**Protein composition of epididymal white adipose tissue from chow-fed male ICR mice (rows 1–403 of 4441)**

Epididymal white adipose tissue was taken from male ICR mice of normal birth weight. They were weaned at three weeks and kept on standard chow for 19 weeks, then fasted overnight before sacrifice. Protein extracts from the individual mice were pooled before TMT labelling. These animals were the control group in a study of high-fat-diet-induced insulin resistance in fat, liver and muscle.

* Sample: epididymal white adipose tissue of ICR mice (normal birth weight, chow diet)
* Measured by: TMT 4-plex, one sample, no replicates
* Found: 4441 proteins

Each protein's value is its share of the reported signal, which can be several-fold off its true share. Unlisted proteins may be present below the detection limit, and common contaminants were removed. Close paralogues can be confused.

| symbol | name | share (ppm) |
| --- | --- | --- |
| Fasn | Fatty acid synthase | 6900 |
| Flna | Filamin-A | 6500 |
| Sptbn1 | Spectrin beta chain, non-erythrocytic 1 | 5900 |
| Sptan1 | Spectrin alpha chain, non-erythrocytic 1 | 5000 |
| Plin4 | Perilipin-4 | 4500 |
| Myh11 | Myosin-11 | 4300 |
| Vcl | Vinculin | 4300 |
| Tln1 | Talin-1 | 4200 |
| Akr1b7 | Aldo-keto reductase family 1 member B7 | 4000 |
| Fabp4 | Fatty acid-binding protein, adipocyte | 3800 |
| Plec | Plectin | 3800 |
| Dync1h1 | Cytoplasmic dynein 1 heavy chain 1 | 3400 |
| Ehd2 | EH domain-containing protein 2 | 3100 |
| Anxa6 | Annexin A6 | 3000 |
| Acaca | Acetyl-CoA carboxylase 1 | 3000 |
| Pc | Pyruvate carboxylase, mitochondrial | 3000 |
| Des | Desmin | 2900 |
| Actn4 | Alpha-actinin-4 | 2800 |
| Acly | ATP-citrate synthase | 2700 |
| Ces1d | Carboxylesterase 1D | 2500 |
| Vim | Vimentin | 2500 |
| Hspa5 | Endoplasmic reticulum chaperone BiP | 2500 |
| Gstm1 | Glutathione S-transferase Mu 1 | 2400 |
| Anxa2 | Annexin A2 | 2400 |
| Hspa9 | Stress-70 protein, mitochondrial | 2400 |
| P4hb | Protein disulfide-isomerase | 2400 |
| Eef1a1 | Elongation factor 1-alpha 1 | 2300 |
| Atp5f1a | ATP synthase F(1) complex subunit alpha, mitochondrial | 2200 |
| Mylk | Myosin light chain kinase, smooth muscle | 2200 |
| Cat | Catalase | 2200 |
| Acsl1 | Long-chain-fatty-acid--CoA ligase 1 | 2200 |
| G6pdx | Glucose-6-phosphate 1-dehydrogenase X | 2100 |
| Atp2a2 | Sarcoplasmic/endoplasmic reticulum calcium ATPase 2 | 2100 |
| Hspa8 | Heat shock cognate 71 kDa protein | 2100 |
| Cltc | Clathrin heavy chain 1 | 2100 |
| Vcp | Transitional endoplasmic reticulum ATPase | 2100 |
| Pgm1 | Phosphoglucomutase-1 | 2000 |
| Krt8 | Keratin, type II cytoskeletal 8 | 2000 |
| Nid2 | Nidogen-2 | 2000 |
| Pdia3 | Protein disulfide-isomerase A3 | 2000 |
| Pkm | Pyruvate kinase PKM | 2000 |
| Eef2 | Elongation factor 2 | 2000 |
| Me1 | NADP-dependent malic enzyme | 2000 |
| Hspg2 | Basement membrane-specific heparan sulfate proteoglycan core protein | 2000 |
| Immt | MICOS complex subunit Mic60 | 2000 |
| Tkt | Transketolase | 1900 |
| Eno1 | Alpha-enolase | 1900 |
| Rpn1 | Dolichyl-diphosphooligosaccharide--protein glycosyltransferase subunit 1 | 1900 |
| Gstm2 | Glutathione S-transferase Mu 2 | 1900 |
| Gsn | Gelsolin | 1900 |
| Lmna | Prelamin-A/C | 1900 |
| Myo1c | Unconventional myosin-Ic | 1900 |
| Hbb-b1 | Hemoglobin subunit beta-1 | 1800 |
| Plin1 | Perilipin-1 | 1800 |
| Tagln | Transgelin | 1800 |
| Calm3/Calm2/Calm1 | Calmodulin-3 | 1800 |
| Cp | Ceruloplasmin | 1800 |
| Cavin1 | Caveolae-associated protein 1 | 1800 |
| Apoa1 | Apolipoprotein A-I | 1800 |
| Msn | Moesin | 1800 |
| Nid1 | Nidogen-1 | 1800 |
| Gpd1 | Glycerol-3-phosphate dehydrogenase [NAD(+)], cytoplasmic | 1700 |
| Epb41l2 | Band 4.1-like protein 2 | 1700 |
| Myh9 | Myosin-9 | 1700 |
| Mdh1 | Malate dehydrogenase, cytoplasmic | 1700 |
| Hspa4 | Heat shock 70 kDa protein 4 | 1700 |
| Hadha | Trifunctional enzyme subunit alpha, mitochondrial | 1700 |
| Hspd1 | 60 kDa heat shock protein, mitochondrial | 1700 |
| Glul | Glutamine synthetase | 1600 |
| Lipe | Hormone-sensitive lipase | 1600 |
| Uggt1 | UDP-glucose:glycoprotein glucosyltransferase 1 | 1600 |
| Tln2 | Talin-2 | 1600 |
| Csrp1 | Cysteine and glycine-rich protein 1 | 1600 |
| Col6a5 | Collagen alpha-5(VI) chain | 1600 |
| Aldoa | Fructose-bisphosphate aldolase A | 1600 |
| Lmnb1 | Lamin-B1 | 1600 |
| Cavin2 | Caveolae-associated protein 2 | 1600 |
| Cav1 | Caveolin-1 | 1600 |
| Col1a1 | Collagen alpha-1(I) chain | 1600 |
| Tuba1a | Tubulin alpha-1A chain | 1600 |
| Aldh1l1 | Cytosolic 10-formyltetrahydrofolate dehydrogenase | 1600 |
| Pygb | Glycogen phosphorylase, brain form | 1600 |
| Anxa5 | Annexin A5 | 1600 |
| Fga | Fibrinogen alpha chain | 1600 |
| Gdi2 | Rab GDP dissociation inhibitor beta | 1600 |
| Col12a1 | Collagen alpha-1(XII) chain | 1500 |
| Anxa1 | Annexin A1 | 1500 |
| Ckm | Creatine kinase M-type | 1500 |
| Ogdh | 2-oxoglutarate dehydrogenase complex component E1 | 1500 |
| Sod1 | Superoxide dismutase [Cu-Zn] | 1500 |
| Acat1 | Acetyl-CoA acetyltransferase, mitochondrial | 1500 |
| Synm | Synemin | 1500 |
| Idh1 | Isocitrate dehydrogenase [NADP] cytoplasmic | 1500 |
| Esyt1 | Extended synaptotagmin-1 | 1500 |
| Cnn1 | Calponin-1 | 1500 |
| Col1a2 | Collagen alpha-2(I) chain | 1500 |
| Aco2 | Aconitate hydratase, mitochondrial | 1500 |
| Rrbp1 | Ribosome-binding protein 1 | 1500 |
| Hsd17b4 | Peroxisomal multifunctional enzyme type 2 | 1500 |
| Got2 | Aspartate aminotransferase, mitochondrial | 1400 |
| Hnrnpa2b1 | Heterogeneous nuclear ribonucleoproteins A2/B1 | 1400 |
| Lamb2 | Laminin subunit beta-2 | 1400 |
| Actn1 | Alpha-actinin-1 | 1400 |
| Atp1a1 | Sodium/potassium-transporting ATPase subunit alpha-1 | 1400 |
| Park7 | Parkinson disease protein 7 homolog | 1400 |
| Ezr | Ezrin | 1400 |
| Fn1 | Fibronectin | 1400 |
| Cct8 | T-complex protein 1 subunit theta | 1400 |
| Atp2b4 | Plasma membrane calcium-transporting ATPase 4 | 1300 |
| Pgk1 | Phosphoglycerate kinase 1 | 1300 |
| Bcap31 | B-cell receptor-associated protein 31 | 1300 |
| Taldo1 | Transaldolase | 1300 |
| Aldh1a1 | Aldehyde dehydrogenase 1A1 | 1300 |
| Iqgap1 | Ras GTPase-activating-like protein IQGAP1 | 1300 |
| Mdh2 | Malate dehydrogenase, mitochondrial | 1300 |
| Psma1 | Proteasome subunit alpha type-1 | 1300 |
| Apoa4 | Apolipoprotein A-IV | 1300 |
| Aldh6a1 | Methylmalonate-semialdehyde/malonate-semialdehyde dehydrogenase [acylating], mitochondrial | 1300 |
| Prdx6 | Peroxiredoxin-6 | 1300 |
| Actg1/Actb | Actin, cytoplasmic 2 | 1300 |
| Fh | Fumarate hydratase, mitochondrial | 1300 |
| Atp5f1b | ATP synthase F(1) complex catalytic subunit beta, mitochondrial | 1300 |
| Crisp1 | Cysteine-rich secretory protein 1 | 1300 |
| Flnb | Filamin-B | 1200 |
| Eef1g | Elongation factor 1-gamma | 1200 |
| Lap3 | Cytosol aminopeptidase | 1200 |
| Apoe | Apolipoprotein E | 1200 |
| Hba | Hemoglobin subunit alpha | 1200 |
| Tpm4 | Tropomyosin alpha-4 chain | 1200 |
| Ahcy | Adenosylhomocysteinase | 1200 |
| Fbn1 | Fibrillin-1 | 1200 |
| Uba1 | Ubiquitin-like modifier-activating enzyme 1 | 1200 |
| Fgb | Fibrinogen beta chain | 1200 |
| Acaa2 | 3-ketoacyl-CoA thiolase, mitochondrial | 1200 |
| Cap1 | Adenylyl cyclase-associated protein 1 | 1200 |
| Eprs1 | Bifunctional glutamate/proline--tRNA ligase | 1200 |
| Tgm2 | Protein-glutamine gamma-glutamyltransferase 2 | 1200 |
| Ganab | Neutral alpha-glucosidase AB | 1200 |
| Aldh2 | Aldehyde dehydrogenase, mitochondrial | 1100 |
| Selenbp1 | Methanethiol oxidase | 1100 |
| Stip1 | Stress-induced-phosphoprotein 1 | 1100 |
| Gpi | Glucose-6-phosphate isomerase | 1100 |
| Krt19 | Keratin, type I cytoskeletal 19 | 1100 |
| Sucla2 | Succinate--CoA ligase [ADP-forming] subunit beta, mitochondrial | 1100 |
| Clu | Clusterin | 1100 |
| Acox1 | Peroxisomal acyl-coenzyme A oxidase 1 | 1100 |
| Eif4a1 | Eukaryotic initiation factor 4A-I | 1100 |
| Adh5 | Alcohol dehydrogenase class-3 | 1100 |
| Lamc1 | Laminin subunit gamma-1 | 1100 |
| Ppia | Peptidyl-prolyl cis-trans isomerase A | 1100 |
| Por | NADPH--cytochrome P450 reductase | 1100 |
| Gstz1 | Maleylacetoacetate isomerase | 1100 |
| Copa | Coatomer subunit alpha | 1100 |
| Ywhaz | 14-3-3 protein zeta/delta | 1100 |
| Prxl2a | Peroxiredoxin-like 2A | 1100 |
| Cfl1 | Cofilin-1 | 1100 |
| Pcca | Propionyl-CoA carboxylase alpha chain, mitochondrial | 1100 |
| Serpinb6 | Serpin B6 | 1100 |
| Ppa1 | Inorganic pyrophosphatase | 1100 |
| Col6a1 | Collagen alpha-1(VI) chain | 1100 |
| Col6a2 | Collagen alpha-2(VI) chain | 1100 |
| Krt18 | Keratin, type I cytoskeletal 18 | 1100 |
| H2-D1 | H-2 class I histocompatibility antigen, D-B alpha chain | 1100 |
| Nme2 | Nucleoside diphosphate kinase B | 1100 |
| Akr1a1 | Aldo-keto reductase family 1 member A1 | 1100 |
| Wars1 | Tryptophan--tRNA ligase, cytoplasmic | 1100 |
| Map4 | Microtubule-associated protein 4 | 1100 |
| Etfa | Electron transfer flavoprotein subunit alpha, mitochondrial | 1000 |
| Scp2 | Sterol carrier protein 2 | 1000 |
| Pck1 | Phosphoenolpyruvate carboxykinase, cytosolic [GTP] | 1000 |
| Serpinh1 | Serpin H1 | 1000 |
| Cyb5r3 | NADH-cytochrome b5 reductase 3 | 1000 |
| Akap12 | A-kinase anchor protein 12 | 1000 |
| Pygl | Glycogen phosphorylase, liver form | 1000 |
| Prkar2b | cAMP-dependent protein kinase type II-beta regulatory subunit | 1000 |
| Snd1 | Staphylococcal nuclease domain-containing protein 1 | 1000 |
| Lama2 | Laminin subunit alpha-2 | 1000 |
| Wdr1 | WD repeat-containing protein 1 | 1000 |
| Lta4h | Leukotriene A-4 hydrolase | 1000 |
| Idh3a | Isocitrate dehydrogenase [NAD] subunit alpha, mitochondrial | 1000 |
| Sdha | Succinate dehydrogenase [ubiquinone] flavoprotein subunit, mitochondrial | 1000 |
| Cct5 | T-complex protein 1 subunit epsilon | 1000 |
| Ldhb | L-lactate dehydrogenase B chain | 1000 |
| Ephx2 | Bifunctional epoxide hydrolase 2 | 1000 |
| Dld | Dihydrolipoyl dehydrogenase, mitochondrial | 1000 |
| Ppp2r1a | Serine/threonine-protein phosphatase 2A 65 kDa regulatory subunit A alpha isoform | 1000 |
| Pdcd6ip | Programmed cell death 6-interacting protein | 1000 |
| Copb2 | Coatomer subunit beta' | 1000 |
| Hnrnpm | Heterogeneous nuclear ribonucleoprotein M | 990 |
| Fermt2 | Fermitin family homolog 2 | 990 |
| Cyp2e1 | Cytochrome P450 2E1 | 990 |
| Pdhb | Pyruvate dehydrogenase E1 component subunit beta, mitochondrial | 980 |
| F13a1 | Coagulation factor XIII A chain | 980 |
| Ywhaq | 14-3-3 protein theta | 980 |
| Etfb | Electron transfer flavoprotein subunit beta | 980 |
| Prdx1 | Peroxiredoxin-1 | 980 |
| Mtarc2 | Mitochondrial amidoxime reducing component 2 | 970 |
| C4b | Complement C4-B | 970 |
| Pgk2 | Phosphoglycerate kinase 2 | 970 |
| Vdac2 | Non-selective voltage-gated ion channel VDAC2 | 960 |
| Vps35 | Vacuolar protein sorting-associated protein 35 | 950 |
| Glud1 | Glutamate dehydrogenase 1, mitochondrial | 950 |
| Rab1a | Ras-related protein Rab-1A | 950 |
| Canx | Calnexin | 940 |
| Pls3 | Plastin-3 | 940 |
| Ehd1 | EH domain-containing protein 1 | 930 |
| Cct4 | T-complex protein 1 subunit delta | 930 |
| Hk1 | Hexokinase-1 | 930 |
| Xdh | Xanthine dehydrogenase/oxidase | 930 |
| Cpt2 | Carnitine O-palmitoyltransferase 2, mitochondrial | 930 |
| Dpysl2 | Dihydropyrimidinase-related protein 2 | 920 |
| Hsp90ab1 | Heat shock protein HSP 90-beta | 920 |
| Uqcrc1 | Cytochrome b-c1 complex subunit 1, mitochondrial | 920 |
| Ak2 | Adenylate kinase 2, mitochondrial | 910 |
| Crat | Carnitine O-acetyltransferase | 910 |
| Ttr | Transthyretin | 910 |
| Psmd2 | 26S proteasome non-ATPase regulatory subunit 2 | 910 |
| Aco1 | Cytoplasmic aconitate hydratase | 900 |
| Ilk | Scaffold protein ILK | 900 |
| Rcn1 | Reticulocalbin-1 | 900 |
| Aoc3 | Amine oxidase [copper-containing] 3 | 890 |
| Lmnb2 | Lamin-B2 | 890 |
| Ywhae | 14-3-3 protein epsilon | 890 |
| Aifm1 | Apoptosis-inducing factor 1, mitochondrial | 890 |
| H6pd | GDH/6PGL endoplasmic bifunctional protein | 890 |
| Calu | Calumenin | 890 |
| Tmed2 | Transmembrane emp24 domain-containing protein 2 | 890 |
| Sorbs1 | Sorbin and SH3 domain-containing protein 1 | 880 |
| Anxa4 | Annexin A4 | 880 |
| Hspa12a | Heat shock 70 kDa protein 12A | 880 |
| Rab11b | Ras-related protein Rab-11B | 880 |
| Tufm | Elongation factor Tu, mitochondrial | 880 |
| Atp5f1c | ATP synthase F(1) complex subunit gamma, mitochondrial | 880 |
| Mlec | Malectin | 870 |
| Apmap | Adipocyte plasma membrane-associated protein | 870 |
| Eif3a | Eukaryotic translation initiation factor 3 subunit A | 870 |
| Akr7a2 | Aflatoxin B1 aldehyde reductase member 2 | 860 |
| Dlat | Dihydrolipoyllysine-residue acetyltransferase component of pyruvate dehydrogenase complex, mitochondrial | 860 |
| Ckb | Creatine kinase B-type | 860 |
| Idh2 | Isocitrate dehydrogenase [NADP], mitochondrial | 860 |
| Actc1 | Actin, alpha cardiac muscle 1 | 850 |
| Ugp2 | UTP--glucose-1-phosphate uridylyltransferase | 850 |
| Copb1 | Coatomer subunit beta | 850 |
| Q91V76 | Ester hydrolase C11orf54 homolog | 850 |
| Ca3 | Carbonic anhydrase 3 | 840 |
| Ldhc | L-lactate dehydrogenase C chain | 840 |
| Cs | Citrate synthase, mitochondrial | 840 |
| Col14a1 | Collagen alpha-1(XIV) chain | 840 |
| Myof | Myoferlin | 840 |
| Psmd1 | 26S proteasome non-ATPase regulatory subunit 1 | 840 |
| Acadvl | Very long-chain specific acyl-CoA dehydrogenase, mitochondrial | 840 |
| Cct3 | T-complex protein 1 subunit gamma | 840 |
| Anxa3 | Annexin A3 | 840 |
| Cct2 | T-complex protein 1 subunit beta | 840 |
| Vps13c | Intermembrane lipid transfer protein VPS13C | 830 |
| Hadhb | Trifunctional enzyme subunit beta, mitochondrial | 830 |
| Acadl | Long-chain specific acyl-CoA dehydrogenase, mitochondrial | 830 |
| Cndp2 | Cytosolic non-specific dipeptidase | 830 |
| Gstm5 | Glutathione S-transferase Mu 5 | 820 |
| Suclg2 | Succinate--CoA ligase [GDP-forming] subunit beta, mitochondrial | 820 |
| Hdlbp | Vigilin | 820 |
| Dstn | Destrin | 810 |
| Cct6a | T-complex protein 1 subunit zeta | 810 |
| Atp5pb | ATP synthase peripheral stalk subunit b, mitochondrial | 810 |
| Lgals1 | Galectin-1 | 810 |
| Pfkp | ATP-dependent 6-phosphofructokinase, platelet type | 800 |
| Pdha1 | Pyruvate dehydrogenase E1 component subunit alpha, somatic form, mitochondrial | 800 |
| Akr1b1 | Aldo-keto reductase family 1 member B1 | 800 |
| Myl6 | Myosin light polypeptide 6 | 800 |
| Mtco2 | Cytochrome c oxidase subunit 2 | 800 |
| Ndufs1 | NADH-ubiquinone oxidoreductase 75 kDa subunit, mitochondrial | 800 |
| Rdx | Radixin | 800 |
| Ces1f | Carboxylesterase 1F | 790 |
| Pgd | 6-phosphogluconate dehydrogenase, decarboxylating | 790 |
| Phgdh | D-3-phosphoglycerate dehydrogenase | 790 |
| Gnb1 | Guanine nucleotide-binding protein G(I)/G(S)/G(T) subunit beta-1 | 790 |
| Fhl1 | Four and a half LIM domains protein 1 | 780 |
| Aldh4a1 | Delta-1-pyrroline-5-carboxylate dehydrogenase, mitochondrial | 770 |
| Hk2 | Hexokinase-2 | 770 |
| Cps1 | Carbamoyl-phosphate synthase [ammonia], mitochondrial | 770 |
| Hspa2 | Heat shock-related 70 kDa protein 2 | 770 |
| Pebp1 | Phosphatidylethanolamine-binding protein 1 | 770 |
| Psmd11 | 26S proteasome non-ATPase regulatory subunit 11 | 770 |
| Erlin2 | Erlin-2 | 770 |
| Rab10 | Ras-related protein Rab-10 | 770 |
| Fgg | Fibrinogen gamma chain | 760 |
| Adh1 | Alcohol dehydrogenase 1 | 760 |
| Ppib | Peptidyl-prolyl cis-trans isomerase B | 760 |
| Inhca | Inhibitor of carbonic anhydrase | 760 |
| Hspe1 | 10 kDa heat shock protein, mitochondrial | 760 |
| Psmc2 | 26S proteasome regulatory subunit 7 | 760 |
| Nucb1 | Nucleobindin-1 | 760 |
| Arcn1 | Coatomer subunit delta | 750 |
| Gnaq | Guanine nucleotide-binding protein G(q) subunit alpha | 750 |
| Uqcrfs1 | Cytochrome b-c1 complex subunit Rieske, mitochondrial | 750 |
| Hspa1a/Hspa1b | Heat shock 70 kDa protein 1A | 750 |
| Rpn2 | Dolichyl-diphosphooligosaccharide--protein glycosyltransferase subunit 2 | 750 |
| Lcp1 | Plastin-2 | 750 |
| Gapdh | Glyceraldehyde-3-phosphate dehydrogenase | 740 |
| Dpp3 | Dipeptidyl peptidase 3 | 740 |
| Ddx39b | Spliceosome RNA helicase Ddx39b | 730 |
| Tpi1 | Triosephosphate isomerase | 730 |
| Usp5 | Ubiquitin carboxyl-terminal hydrolase 5 | 730 |
| Ddost | Dolichyl-diphosphooligosaccharide--protein glycosyltransferase 48 kDa subunit | 730 |
| Ech1 | Delta(3,5)-Delta(2,4)-dienoyl-CoA isomerase, mitochondrial | 730 |
| Prdx2 | Peroxiredoxin-2 | 720 |
| Mvp | Major vault protein | 720 |
| Atl3 | Atlastin-3 | 720 |
| Slc25a3 | Solute carrier family 25 member 3 | 720 |
| Aars1 | Alanine--tRNA ligase, cytoplasmic | 720 |
| Gda | Guanine deaminase | 720 |
| Mgll | Monoglyceride lipase | 720 |
| Lrpprc | Leucine-rich PPR motif-containing protein, mitochondrial | 720 |
| Coro1c | Coronin-1C | 720 |
| Hsd11b1 | 11-beta-hydroxysteroid dehydrogenase 1 | 720 |
| H4c1 | Histone H4 | 720 |
| H2bc4/H2bc18/H2bc9/… | Histone H2B type 1-C/E/G | 710 |
| Etfdh | Electron transfer flavoprotein-ubiquinone oxidoreductase, mitochondrial | 710 |
| Lasp1 | LIM and SH3 domain protein 1 | 710 |
| Rack1 | Small ribosomal subunit protein RACK1 | 710 |
| Hadh | Hydroxyacyl-coenzyme A dehydrogenase, mitochondrial | 710 |
| Eif4g1 | Eukaryotic translation initiation factor 4 gamma 1 | 700 |
| Dnajc10 | DnaJ homolog subfamily C member 10 | 700 |
| Arpc2 | Actin-related protein 2/3 complex subunit 2 | 700 |
| Pdia6 | Protein disulfide-isomerase A6 | 700 |
| Rps3 | Small ribosomal subunit protein uS3 | 700 |
| Ola1 | Obg-like ATPase 1 | 700 |
| Trap1 | Heat shock protein 75 kDa, mitochondrial | 700 |
| Tmem43 | Transmembrane protein 43 | 700 |
| Man1a1 | Mannosyl-oligosaccharide 1,2-alpha-mannosidase IA | 700 |
| Sacm1l | Phosphatidylinositol-3-phosphatase SAC1 | 690 |
| Dars1 | Aspartate--tRNA ligase, cytoplasmic | 690 |
| Acads | Short-chain specific acyl-CoA dehydrogenase, mitochondrial | 690 |
| Aacs | Acetoacetyl-CoA synthetase | 690 |
| Tubb4b/Tubb4a | Tubulin beta-4B chain | 690 |
| Atp5pd | ATP synthase peripheral stalk subunit d, mitochondrial | 690 |
| Ca2 | Carbonic anhydrase 2 | 680 |
| Gatd3 | Glutamine amidotransferase-like class 1 domain-containing protein 3, mitochondrial | 680 |
| Cand1 | Cullin-associated NEDD8-dissociated protein 1 | 680 |
| Kpnb1 | Importin subunit beta-1 | 680 |
| Gpt | Alanine aminotransferase 1 | 680 |
| Pdxdc1 | Pyridoxal-dependent decarboxylase domain-containing protein 1 | 680 |
| Cct7 | T-complex protein 1 subunit eta | 680 |
| Nomo1 | BOS complex subunit NOMO1 | 680 |
| Hibch | 3-hydroxyisobutyryl-CoA hydrolase, mitochondrial | 680 |
| Rplp0 | Large ribosomal subunit protein uL10 | 670 |
| Flnc | Filamin-C | 670 |
| Ap2a2 | AP-2 complex subunit alpha-2 | 670 |
| Oxct1 | Succinyl-CoA:3-ketoacid coenzyme A transferase 1, mitochondrial | 670 |
| Pgm5 | Phosphoglucomutase-like protein 5 | 670 |
| Prelp | Prolargin | 670 |
| Numa1 | Nuclear mitotic apparatus protein 1 | 670 |
| Krt7 | Keratin, type II cytoskeletal 7 | 660 |
| Ckap4 | Cytoskeleton-associated protein 4 | 660 |
| Ssb | Lupus La protein homolog | 660 |
| Capn2 | Calpain-2 catalytic subunit | 660 |
| Csad | Cysteine sulfinic acid decarboxylase | 660 |
| Psme1 | Proteasome activator complex subunit 1 | 660 |
| Maob | Amine oxidase [flavin-containing] B | 660 |
| Clybl | Citramalyl-CoA lyase, mitochondrial | 660 |
| Gsto1 | Glutathione S-transferase omega-1 | 660 |
| Gnai2 | Guanine nucleotide-binding protein G(i) subunit alpha-2 | 660 |
| Ces5a | Carboxylesterase 5A | 650 |
| Cfb | Complement factor B | 650 |
| Hnrnpa3 | Heterogeneous nuclear ribonucleoprotein A3 | 650 |
| Sec31a | Protein transport protein Sec31A | 650 |
| Psma7 | Proteasome subunit alpha type-7 | 650 |
| Mmut | Methylmalonyl-CoA mutase, mitochondrial | 650 |
| Psmd3 | 26S proteasome non-ATPase regulatory subunit 3 | 650 |
| Psma6 | Proteasome subunit alpha type-6 | 650 |
| Sfpq | Splicing factor, proline- and glutamine-rich | 640 |
| Ace | Angiotensin-converting enzyme | 640 |
| H2aj/H2ac20/Hist2h2aa1/… | Histone H2A.J | 640 |
| Snx5 | Sorting nexin-5 | 640 |
| Ywhag | 14-3-3 protein gamma | 640 |
| Dbt | Lipoamide acyltransferase component of branched-chain alpha-keto acid dehydrogenase complex, mitochondrial | 640 |
| Dctn1 | Dynactin subunit 1 | 640 |
| Glod4 | Glyoxalase domain-containing protein 4 | 630 |
| Nsf | Vesicle-fusing ATPase | 630 |
| Tpm1 | Tropomyosin alpha-1 chain | 630 |
| Aldh1a7 | Aldehyde dehydrogenase, cytosolic 1 | 630 |
| Psmc3 | 26S proteasome regulatory subunit 6A | 630 |
| Kif5b | Kinesin-1 heavy chain | 630 |
| Flot1 | Flotillin-1 | 630 |
| Gpd2 | Glycerol-3-phosphate dehydrogenase, mitochondrial | 630 |
| Rnh1 | Ribonuclease inhibitor | 630 |
| Dnm2 | Dynamin-2 | 630 |
| Mthfd1 | C-1-tetrahydrofolate synthase, cytoplasmic | 620 |
| Ndufv1 | NADH dehydrogenase [ubiquinone] flavoprotein 1, mitochondrial | 620 |
| Coro1b | Coronin-1B | 620 |
| Uqcrc2 | Cytochrome b-c1 complex subunit 2, mitochondrial | 620 |
| Tcp1 | T-complex protein 1 subunit alpha | 620 |
| Ldha | L-lactate dehydrogenase A chain | 620 |
| Slc25a4 | ADP/ATP translocase 1 | 620 |
| Atp6v1a | V-type proton ATPase catalytic subunit A | 620 |
| Pccb | Propionyl-CoA carboxylase beta chain, mitochondrial | 620 |
| Gstm7 | Glutathione S-transferase Mu 7 | 620 |
| Ephx1 | Epoxide hydrolase 1 | 620 |
| Acot9/Acot10 | Acyl-coenzyme A thioesterase 9, mitochondrial | 620 |
| Rsu1 | Ras suppressor protein 1 | 620 |
| Mccc2 | Methylcrotonoyl-CoA carboxylase beta chain, mitochondrial | 610 |
| Cyc1 | Cytochrome c1, heme protein, mitochondrial | 610 |
| Ywhab | 14-3-3 protein beta/alpha | 610 |

De novo lipogenesis enzymes rank high, including fatty acid synthase, acetyl-CoA carboxylase 1, ATP-citrate synthase, malic enzyme and pyruvate carboxylase, alongside the lipid-droplet and fatty-acid-handling proteins perilipin-4 and Fabp4. Albumin, serotransferrin, complement C3, plasminogen and vitamin D-binding protein come from blood held in the tissue. Smooth-muscle myosin-11, myosin light chain kinase and desmin most likely reflect the vasculature.